# PI 17:1_18:0

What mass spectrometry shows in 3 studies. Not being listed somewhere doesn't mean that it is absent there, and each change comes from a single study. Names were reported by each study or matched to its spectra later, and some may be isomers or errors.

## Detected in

  tongue (Homo sapiens) — 1 study
  left ventricle (Homo sapiens) — 1 study
  bone marrow-derived macrophages (Mus musculus) — 1 study